Arabidopsis thaliana At2g20950, Phospholipase-like protein (PEARLI 4) family protein

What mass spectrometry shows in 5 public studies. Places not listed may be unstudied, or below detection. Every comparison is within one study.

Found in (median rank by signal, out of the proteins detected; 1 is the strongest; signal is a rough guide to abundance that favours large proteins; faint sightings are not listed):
- root; #4100 of 7100 (2 studies, 3600 to 4600)
- whole plant; #6600 of 10000 (1 study)

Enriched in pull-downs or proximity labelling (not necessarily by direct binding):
- PNET1-TurboID pull-down vs wild type [streptavidin pull-downs of biotinylated proteins from 4-day-old Arabidopsis thaliana seedlings]: quantified only in PNET1-TurboID (n=2)

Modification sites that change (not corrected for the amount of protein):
- S30 phosphorylation (AT2G20950): phosphate vs phosphate-starved [Arabidopsis thaliana suspension cell cultures]: quantified only in starved (n=4)